Title: Oryza sativa GLU (Ferredoxin-dependent glutamate synthase, chloroplastic)

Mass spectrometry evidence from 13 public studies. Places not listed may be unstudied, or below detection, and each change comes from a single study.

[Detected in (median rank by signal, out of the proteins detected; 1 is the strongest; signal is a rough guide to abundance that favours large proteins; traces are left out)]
leaf (Oryza sativa with Magnaporthe oryzae)  #16 of 2300 (1 study)
seedling  #29 of 4200 (1 study)
leaf  #55 of 4500 (8 studies, middle half 31 to 190)
shoot  #140 of 4300 (1 study)
shoot (Oryza sativa with Rhizoctonia solani)  #140 of 4300 (1 study)
cultured cells  #190 of 1900 (1 study)
leaf (Oryza sativa with Schizotetranychus oryzae)  #120 of 510 (1 study)
anther  #250 of 1700 (1 study)
seed  #1400 of 6000 (1 study)

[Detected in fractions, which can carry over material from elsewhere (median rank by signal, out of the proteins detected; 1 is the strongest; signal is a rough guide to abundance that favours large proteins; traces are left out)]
leaf, plasma membrane  #130 of 2000 (1 study)
shoot, extracellular vesicles  #960 of 3900 (1 study)

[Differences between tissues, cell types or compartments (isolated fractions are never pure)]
seed vs leaf [Oryza sativa]: 4.2× lower (n=3)